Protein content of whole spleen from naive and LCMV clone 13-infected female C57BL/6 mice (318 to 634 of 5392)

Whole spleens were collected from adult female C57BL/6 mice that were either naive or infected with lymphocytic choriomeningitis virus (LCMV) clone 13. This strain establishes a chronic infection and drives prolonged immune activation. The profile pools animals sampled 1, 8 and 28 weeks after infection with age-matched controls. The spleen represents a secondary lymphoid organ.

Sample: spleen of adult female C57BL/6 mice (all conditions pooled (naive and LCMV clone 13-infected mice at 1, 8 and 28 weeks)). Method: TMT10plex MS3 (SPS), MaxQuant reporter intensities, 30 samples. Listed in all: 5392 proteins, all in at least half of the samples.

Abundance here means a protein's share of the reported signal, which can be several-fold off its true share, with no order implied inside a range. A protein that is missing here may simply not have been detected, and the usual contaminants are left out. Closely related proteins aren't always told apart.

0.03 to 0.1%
Aars1 (Alanine--tRNA ligase, cytoplasmic) [Q8BGQ7]; Acaa2 (3-ketoacyl-CoA thiolase, mitochondrial) [Q8BWT1]; Acat1 (Acetyl-CoA acetyltransferase, mitochondrial) [Q8QZT1]; Acin1 (Apoptotic chromatin condensation inducer in the nucleus) [Q9JIX8]; Acsf2 (Medium-chain acyl-CoA ligase ACSF2, mitochondrial) [Q8VCW8]; Akap12 (A-kinase anchor protein 12) [Q9WTQ5]; Akr1a1 (Aldo-keto reductase family 1 member A1) [Q9JII6]; Aldh9a1 (4-trimethylaminobutyraldehyde dehydrogenase) [Q9JLJ2]; Amy2a5 (Pancreatic alpha-amylase 2a5) [P00688]; Ank1 (Ankyrin-1) [Q02357].
Anxa4 (Annexin A4) [P97429]; Ap2a2 (AP-2 complex subunit alpha-2) [P17427]; Arcn1 (Coatomer subunit delta) [Q5XJY5]; Arhgap1 (Rho GTPase-activating protein 1) [Q5FWK3]; Arhgap45 (Rho GTPase-activating protein 45) [Q3TBD2]; Arpc3 (Actin-related protein 2/3 complex subunit 3) [Q9JM76]; Arpc4 (Actin-related protein 2/3 complex subunit 4) [P59999]; Asah1 (Acid ceramidase) [Q9WV54]; Ass1 (Argininosuccinate synthase) [P16460]; Atp2a3 (Sarcoplasmic/endoplasmic reticulum calcium ATPase 3) [Q64518].
Atp5po (ATP synthase peripheral stalk subunit OSCP, mitochondrial) [Q9DB20]; Bin2 (Bridging integrator 2) [D3Z6Q9]; Blvra (Biliverdin reductase A) [Q9CY64]; Ca1 (Carbonic anhydrase 1) [P13634]; Calu (Calumenin) [O35887]; Capg (Macrophage-capping protein) [P24452]; Capn1 (Calpain-1 catalytic subunit) [O35350]; Capza2 (F-actin-capping protein subunit alpha-2) [P47754]; Cct6a (T-complex protein 1 subunit zeta) [P80317]; Cdc37 (Hsp90 co-chaperone Cdc37) [Q61081].
Ces1c (Carboxylesterase 1C) [P23953]; Chd4 (Chromodomain-helicase-DNA-binding protein 4) [Q6PDQ2]; Ckap4 (Cytoskeleton-associated protein 4) [Q8BMK4]; Cnn2 (Calponin-2) [Q08093]; Cnp (2',3'-cyclic-nucleotide 3'-phosphodiesterase) [P16330]; Col6a2 (Collagen alpha-2(VI) chain) [Q02788]; Copg1 (Coatomer subunit gamma-1) [Q9QZE5]; Cs (Citrate synthase, mitochondrial) [Q9CZU6]; Cse1l (Exportin-2) [Q9ERK4]; Csk (Tyrosine-protein kinase CSK) [P41241].
Csrp1 (Cysteine and glycine-rich protein 1) [P97315]; Ctsz (Cathepsin Z) [Q9WUU7]; Cyfip2 (Cytoplasmic FMR1-interacting protein 2) [Q5SQX6]; Cyrib (CYFIP-related Rac1 interactor B) [Q921M7]; Dbnl (Drebrin-like protein) [Q62418]; Dcps (m7GpppX diphosphatase) [Q9DAR7]; Ddb1 (DNA damage-binding protein 1) [Q3U1J4]; Ddx1 (ATP-dependent RNA helicase DDX1) [Q91VR5]; Ddx17 (Probable ATP-dependent RNA helicase DDX17) [Q501J6]; Ddx3x/D1Pas1 (ATP-dependent RNA helicase DDX3X) [Q62167].
Dek (Protein DEK) [Q7TNV0]; Dhx15 (ATP-dependent RNA helicase DHX15) [O35286]; Dld (Dihydrolipoyl dehydrogenase, mitochondrial) [O08749]; Dnm2 (Dynamin-2) [P39054]; Dpp3 (Dipeptidyl peptidase 3) [Q99KK7]; Eef1b (Elongation factor 1-beta) [O70251]; Efhd2 (EF-hand domain-containing protein D2) [Q9D8Y0]; Eftud2 (116 kDa U5 small nuclear ribonucleoprotein component) [O08810]; Ehd4 (EH domain-containing protein 4) [Q9EQP2]; Eif2s1 (Eukaryotic translation initiation factor 2 subunit 1) [Q6ZWX6].
Eif2s2 (Eukaryotic translation initiation factor 2 subunit 2) [Q99L45]; Eif2s3x/Eif2s3y (Eukaryotic translation initiation factor 2 subunit 3, X-linked) [Q9Z0N1]; Eif3b (Eukaryotic translation initiation factor 3 subunit B) [Q8JZQ9]; Eif3c (Eukaryotic translation initiation factor 3 subunit C) [Q8R1B4]; Eif3l (Eukaryotic translation initiation factor 3 subunit L) [Q8QZY1]; Eif4a3 (Eukaryotic initiation factor 4A-III) [Q91VC3]; Eif4g1 (Eukaryotic translation initiation factor 4 gamma 1) [Q6NZJ6]; Eif5b (Eukaryotic translation initiation factor 5B) [Q05D44]; Elmo1 (Engulfment and cell motility protein 1) [Q8BPU7]; Erap1 (Endoplasmic reticulum aminopeptidase 1) [Q9EQH2].
Esd (S-formylglutathione hydrolase) [Q9R0P3]; Etfa (Electron transfer flavoprotein subunit alpha, mitochondrial) [Q99LC5]; Etfb (Electron transfer flavoprotein subunit beta) [Q9DCW4]; Fermt2 (Fermitin family homolog 2) [Q8CIB5]; Fhl1 (Four and a half LIM domains protein 1) [P97447]; Fmnl1 (Formin-like protein 1) [Q9JL26]; Fubp1 (Far upstream element-binding protein 1) [Q91WJ8]; G6pdx (Glucose-6-phosphate 1-dehydrogenase X) [Q00612]; Ganab (Neutral alpha-glucosidase AB) [Q8BHN3]; Gars1 (Glycine--tRNA ligase) [Q9CZD3].
Glod4 (Glyoxalase domain-containing protein 4) [Q9CPV4]; Gnai2 (Guanine nucleotide-binding protein G(i) subunit alpha-2) [P08752]; Gpx1 (Glutathione peroxidase 1) [P11352]; Grb2 (Growth factor receptor-bound protein 2) [Q60631]; Gstm1 (Glutathione S-transferase Mu 1) [P10649]; Gstm2 (Glutathione S-transferase Mu 2) [P15626]; Gvin1 (Interferon-induced very large GTPase 1) [Q80SU7]; H1-3 (Histone H1.3) [P43277]; H2-Aa (H-2 class II histocompatibility antigen, A-B alpha chain) [P14434]; H2-K1 (H-2 class I histocompatibility antigen, K-B alpha chain) [P01901].
Hadhb (Trifunctional enzyme subunit beta, mitochondrial) [Q99JY0]; Hdgf (Hepatoma-derived growth factor) [P51859]; Hk1 (Hexokinase-1) [P17710]; Hprt1 (Hypoxanthine-guanine phosphoribosyltransferase) [P00493]; Hpx (Hemopexin) [Q91X72]; Hsph1 (Heat shock protein 105 kDa) [Q61699]; Iars1 (Isoleucine--tRNA ligase, cytoplasmic) [Q8BU30]; Idh2 (Isocitrate dehydrogenase [NADP], mitochondrial) [P54071]; Il16 (Pro-interleukin-16) [O54824]; Ilk (Scaffold protein ILK) [O55222].
Inpp5d (Phosphatidylinositol 3,4,5-trisphosphate 5-phosphatase 1) [Q9ES52]; Ipo5 (Importin-5) [Q8BKC5]; Itgb1 (Integrin beta-1) [P09055]; Itgb2 (Integrin beta-2) [P11835]; Kars1 (Lysine--tRNA ligase) [Q99MN1]; Kif5b (Kinesin-1 heavy chain) [Q61768]; Kpnb1 (Importin subunit beta-1) [P70168]; Lap3 (Cytosol aminopeptidase) [Q9CPY7]; Lasp1 (LIM and SH3 domain protein 1) [Q61792]; Lims1 (LIM and senescent cell antigen-like-containing domain protein 1) [Q99JW4].
Lmnb2 (Lamin-B2) [P21619]; Lrpprc (Leucine-rich PPR motif-containing protein, mitochondrial) [Q6PB66]; Lrrc59 (Leucine-rich repeat-containing protein 59) [Q922Q8]; Luc7l2 (Putative RNA-binding protein Luc7-like 2) [Q7TNC4]; Macf1 (Microtubule-actin cross-linking factor 1, isoforms 1/2/3/4) [Q9QXZ0]; Map4 (Microtubule-associated protein 4) [P27546]; Mapk1 (Mitogen-activated protein kinase 1) [P63085]; Matr3 (Matrin-3) [Q8K310]; Mecp2 (Methyl-CpG-binding protein 2) [Q9Z2D6]; Mfap4 (Microfibril-associated glycoprotein 4) [Q9D1H9].
Mki67 (Proliferation marker protein Ki-67) [E9PVX6]; Mthfd1l (Monofunctional C1-tetrahydrofolate synthase, mitochondrial) [Q3V3R1]; Mug1 (Murinoglobulin-1) [P28665]; Mvp (Major vault protein) [Q9EQK5]; Mybbp1a (Myb-binding protein 1A) [Q7TPV4]; Myo1c (Unconventional myosin-Ic) [Q9WTI7]; Nckap1l (Nck-associated protein 1-like) [Q8K1X4]; Nnt (NAD(P) transhydrogenase, mitochondrial) [Q61941]; Npepps (Puromycin-sensitive aminopeptidase) [Q11011]; Nudc (Nuclear migration protein nudC) [O35685].
Ola1 (Obg-like ATPase 1) [Q9CZ30]; P01864 (Ig gamma-2A chain C region secreted form); P06330 (Ig heavy chain V region AC38 205.12); Pa2g4 (Proliferation-associated protein 2G4) [P50580]; Pabpc1 (Polyadenylate-binding protein 1) [P29341]; Pak2 (Serine/threonine-protein kinase PAK 2) [Q8CIN4]; Park7 (Parkinson disease protein 7 homolog) [Q99LX0]; Pcbp2 (Poly(rC)-binding protein 2) [Q61990]; Pdia6 (Protein disulfide-isomerase A6) [Q922R8]; Pgm1 (Phosphoglucomutase-1) [Q9D0F9].
Pgm2 (Phosphopentomutase) [Q7TSV4]; Phb1 (Prohibitin 1) [P67778]; Phb2 (Prohibitin-2) [O35129]; Phgdh (D-3-phosphoglycerate dehydrogenase) [Q61753]; Pitpna (Phosphatidylinositol transfer protein alpha isoform) [P53810]; Plaa (Phospholipase A-2-activating protein) [P27612]; Plcg2 (1-phosphatidylinositol 4,5-bisphosphate phosphodiesterase gamma-2) [Q8CIH5]; Pnp (Purine nucleoside phosphorylase) [P23492]; Ppid (Peptidyl-prolyl cis-trans isomerase D) [Q9CR16]; Ppp1ca (Serine/threonine-protein phosphatase PP1-alpha catalytic subunit) [P62137].
Ppp1r12a (Protein phosphatase 1 regulatory subunit 12A) [Q9DBR7]; Prdx5 (Peroxiredoxin-5, mitochondrial) [P99029]; Prep (Prolyl endopeptidase) [Q9QUR6]; Prkcb (Protein kinase C beta type) [P68404]; Prmt1 (Protein arginine N-methyltransferase 1) [Q9JIF0]; Psap (Prosaposin) [Q61207]; Psip1 (PC4 and SFRS1-interacting protein) [Q99JF8]; Psma1 (Proteasome subunit alpha type-1) [Q9R1P4]; Psma3 (Proteasome subunit alpha type-3) [O70435]; Psma4 (Proteasome subunit alpha type-4) [Q9R1P0].
Psma6 (Proteasome subunit alpha type-6) [Q9QUM9]; Psma7 (Proteasome subunit alpha type-7) [Q9Z2U0]; Psmb1 (Proteasome subunit beta type-1) [O09061]; Psmc1 (26S proteasome regulatory subunit 4) [P62192]; Psmc2 (26S proteasome regulatory subunit 7) [P46471]; Psmc3 (26S proteasome regulatory subunit 6A) [O88685]; Psmd1 (26S proteasome non-ATPase regulatory subunit 1) [Q3TXS7]; Psmd3 (26S proteasome non-ATPase regulatory subunit 3) [P14685]; Psme2 (Proteasome activator complex subunit 2) [P97372]; Ptma (Prothymosin alpha) [P26350].
Ptpn1 (Tyrosine-protein phosphatase non-receptor type 1) [P35821]; Rab10 (Ras-related protein Rab-10) [P61027]; Rab11b/Rab11a (Ras-related protein Rab-11B) [P46638]; Rab14 (Ras-related protein Rab-14) [Q91V41]; Rab7a (Ras-related protein Rab-7a) [P51150]; Rack1 (Small ribosomal subunit protein RACK1) [P68040]; Ranbp2 (E3 SUMO-protein ligase RanBP2) [Q9ERU9]; Rars1 (Arginine--tRNA ligase, cytoplasmic) [Q9D0I9]; Rcc2 (Protein RCC2) [Q8BK67]; Rdx (Radixin) [P26043].
Rhoa (Transforming protein RhoA) [Q9QUI0]; Rhog (Rho-related GTP-binding protein RhoG) [P84096]; Rigi (Antiviral innate immune response receptor RIG-I) [Q6Q899]; Rnf213 (E3 ubiquitin-protein ligase RNF213) [E9Q555]; Rnh1 (Ribonuclease inhibitor) [Q91VI7]; Rpl12 (Large ribosomal subunit protein uL11) [P35979]; Rpl19 (Large ribosomal subunit protein eL19) [P84099]; Rpl21 (Large ribosomal subunit protein eL21) [O09167]; Rpl23 (Large ribosomal subunit protein uL14) [P62830]; Rpl26 (Large ribosomal subunit protein uL24) [P61255].
Rpl27 (Large ribosomal subunit protein eL27) [P61358]; Rpl27a (Large ribosomal subunit protein uL15) [P14115]; Rpl28 (Large ribosomal subunit protein eL28) [P41105]; Rpl36a (Large ribosomal subunit protein eL42) [P83882]; Rpl9 (Large ribosomal subunit protein uL6) [P51410]; Rplp2 (Large ribosomal subunit protein P2) [P99027]; Rpn2 (Dolichyl-diphosphooligosaccharide--protein glycosyltransferase subunit 2) [Q9DBG6]; Rps11 (Small ribosomal subunit protein uS17) [P62281]; Rps19 (Small ribosomal subunit protein eS19) [Q9CZX8]; Rps23 (Small ribosomal subunit protein uS12) [P62267].
Rps24 (Small ribosomal subunit protein eS24) [P62849]; Rps8 (Small ribosomal subunit protein eS8) [P62242]; Rps9 (Small ribosomal subunit protein uS4) [Q6ZWN5]; Rsu1 (Ras suppressor protein 1) [Q01730]; Rtcb (RNA-splicing ligase RtcB homolog) [Q99LF4]; Ruvbl1 (RuvB-like 1) [P60122]; Ruvbl2 (RuvB-like 2) [Q9WTM5]; S100a9 (Protein S100-A9) [P31725]; Sae1 (SUMO-activating enzyme subunit 1) [Q9R1T2]; Sars1 (Serine--tRNA ligase, cytoplasmic) [P26638].
Sdha (Succinate dehydrogenase [ubiquinone] flavoprotein subunit, mitochondrial) [Q8K2B3]; Sec31a (Protein transport protein Sec31A) [Q3UPL0]; Septin2 (Septin-2) [P42208]; Septin7 (Septin-7) [O55131]; Serpina3k (Serine protease inhibitor A3K) [P07759]; Serpinc1 (Antithrombin-III) [P32261]; Serpinh1 (Serpin H1) [P19324]; Sf3a1 (Splicing factor 3A subunit 1) [Q8K4Z5]; Sf3b1 (Splicing factor 3B subunit 1) [Q99NB9]; Sf3b3 (Splicing factor 3B subunit 3) [Q921M3].
Sgpl1 (Sphingosine-1-phosphate lyase 1) [Q8R0X7]; Slc25a12 (Electrogenic aspartate/glutamate antiporter SLC25A12, mitochondrial) [Q8BH59]; Slc25a3 (Solute carrier family 25 member 3) [Q8VEM8]; Slc3a2 (Amino acid transporter heavy chain SLC3A2) [P10852]; Smarca5 (SWI/SNF-related matrix-associated actin-dependent regulator of chromatin subfamily A member 5) [Q91ZW3]; Smarcc2 (SWI/SNF complex subunit SMARCC2) [Q6PDG5]; Smchd1 (Structural maintenance of chromosomes flexible hinge domain-containing protein 1) [Q6P5D8]; Snrpd2 (Small nuclear ribonucleoprotein Sm D2) [P62317]; Snrpd3 (Small nuclear ribonucleoprotein Sm D3) [P62320]; Snx2 (Sorting nexin-2) [Q9CWK8].
Snx5 (Sorting nexin-5) [Q9D8U8]; St13 (Hsc70-interacting protein) [Q99L47]; Stk10 (Serine/threonine-protein kinase 10) [O55098]; Stk26 (Serine/threonine-protein kinase 26) [Q99JT2]; Stk4 (Serine/threonine-protein kinase 4) [Q9JI11]; Sun2 (SUN domain-containing protein 2) [Q8BJS4]; Supt16h (FACT complex subunit SPT16) [Q920B9]; Swap70 (Switch-associated protein 70) [Q6A028]; Syk (Tyrosine-protein kinase SYK) [P48025]; Tap1 (Antigen peptide transporter 1) [P21958].
Tap2 (Antigen peptide transporter 2) [P36371]; Tgfbi (Transforming growth factor-beta-induced protein ig-h3) [P82198]; Tgtp1/Tgtp2 (T-cell-specific guanine nucleotide triphosphate-binding protein 1) [Q62293]; Thrap3 (Thyroid hormone receptor-associated protein 3) [Q569Z6]; Tnc (Tenascin) [Q80YX1]; Top1 (DNA topoisomerase 1) [Q04750]; Tpm2 (Tropomyosin beta chain) [P58774]; Trim28 (Transcription intermediary factor 1-beta) [Q62318]; Ttr (Transthyretin) [P07309]; Tuba4a (Tubulin alpha-4A chain) [P68368].
Txndc5 (Thioredoxin domain-containing protein 5) [Q91W90]; Uba2 (SUMO-activating enzyme subunit 2) [Q9Z1F9]; Uqcrc1 (Cytochrome b-c1 complex subunit 1, mitochondrial) [Q9CZ13]; Uqcrc2 (Cytochrome b-c1 complex subunit 2, mitochondrial) [Q9DB77]; Usp5 (Ubiquitin carboxyl-terminal hydrolase 5) [P56399]; Vapa (Vesicle-associated membrane protein-associated protein A) [Q9WV55]; Vdac1 (Non-selective voltage-gated ion channel VDAC1) [Q60932]; Vdac2 (Non-selective voltage-gated ion channel VDAC2) [Q60930]; Vps35 (Vacuolar protein sorting-associated protein 35) [Q9EQH3]; Yars1 (Tyrosine--tRNA ligase, cytoplasmic) [Q91WQ3].
Ywhah (14-3-3 protein eta) [P68510]; Ywhaq (14-3-3 protein theta) [P68254].

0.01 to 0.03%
Acadvl (Very long-chain specific acyl-CoA dehydrogenase, mitochondrial) [P50544]; Adh5 (Alcohol dehydrogenase class-3) [P28474]; Anp32e (Acidic leucine-rich nuclear phosphoprotein 32 family member E) [P97822]; Apeh (Acylamino-acid-releasing enzyme) [Q8R146]; Arhgef1 (Rho guanine nucleotide exchange factor 1) [Q61210]; Atp6v1a (V-type proton ATPase catalytic subunit A) [P50516]; Bgn (Biglycan) [P28653]; Bin1 (Myc box-dependent-interacting protein 1) [O08539]; Camk2d (Calcium/calmodulin-dependent protein kinase type II subunit delta) [Q6PHZ2]; Cavin2 (Caveolae-associated protein 2) [Q63918]; Coro7 (Coronin-7) [Q9D2V7]; Dctn2 (Dynactin subunit 2) [Q99KJ8]; Dnajb11 (DnaJ homolog subfamily B member 11) [Q99KV1]; Dnajc8 (DnaJ homolog subfamily C member 8) [Q6NZB0]; Eea1 (Early endosome antigen 1) [Q8BL66]; Farsb (Phenylalanine--tRNA ligase beta subunit) [Q9WUA2]; Fnbp1 (Formin-binding protein 1) [Q80TY0]; Gbp2 (Guanylate-binding protein 2) [Q9Z0E6]; Gcn1 (Stalled ribosome sensor GCN1) [E9PVA8]; Gspt1 (Eukaryotic peptide chain release factor GTP-binding subunit ERF3A) [Q8R050]; H2-Ab1 (H-2 class II histocompatibility antigen, A beta chain) [P14483]; Hars1 (Histidine--tRNA ligase, cytoplasmic) [Q61035]; Hnrnph1 (Heterogeneous nuclear ribonucleoprotein H) [O35737]; Igkc (Immunoglobulin kappa constant) [P01837]; Mndal (Myeloid cell nuclear differentiation antigen-like protein) [D0QMC3]; Myo1g (Unconventional myosin-Ig) [Q5SUA5]; Naga (Alpha-N-acetylgalactosaminidase) [Q9QWR8]; Nampt (Nicotinamide phosphoribosyltransferase) [Q99KQ4]; Nap1l1 (Nucleosome assembly protein 1-like 1) [P28656]; Ndufs1 (NADH-ubiquinone oxidoreductase 75 kDa subunit, mitochondrial) [Q91VD9].
Ngp (Neutrophilic granule protein) [O08692]; Nherf1 (Na(+)/H(+) exchange regulatory cofactor NHE-RF1) [P70441]; Pcbp1 (Poly(rC)-binding protein 1) [P60335]; Pcna (Proliferating cell nuclear antigen) [P17918]; Pdhb (Pyruvate dehydrogenase E1 component subunit beta, mitochondrial) [Q9D051]; Por (NADPH--cytochrome P450 reductase) [P37040]; Ppt1 (Palmitoyl-protein thioesterase 1) [O88531]; Psmc5 (26S proteasome regulatory subunit 8) [P62196]; Psmd11 (26S proteasome non-ATPase regulatory subunit 11) [Q8BG32]; Rab1b (Ras-related protein Rab-1B) [Q9D1G1]; Raly (RNA-binding protein Raly) [Q64012]; Rpl15 (Large ribosomal subunit protein eL15) [Q9CZM2]; Rps10 (Small ribosomal subunit protein eS10) [P63325]; Rps6ka3 (Ribosomal protein S6 kinase alpha-3) [P18654]; Rpsa (Small ribosomal subunit protein uS2) [P14206]; Sacm1l (Phosphatidylinositol-3-phosphatase SAC1) [Q9EP69]; Slc25a4 (ADP/ATP translocase 1) [P48962]; Snx6 (Sorting nexin-6) [Q6P8X1]; Sorbs2 (Sorbin and SH3 domain-containing protein 2) [Q3UTJ2]; Stt3a (Dolichyl-diphosphooligosaccharide--protein glycosyltransferase subunit STT3A) [P46978]; Tpp2 (Tripeptidyl-peptidase 2) [Q64514]; Ube2n (Ubiquitin-conjugating enzyme E2 N) [P61089]; Ubtf (Nucleolar transcription factor 1) [P25976]; Uso1 (General vesicular transport factor p115) [Q9Z1Z0]; Vcam1 (Vascular cell adhesion protein 1) [P29533].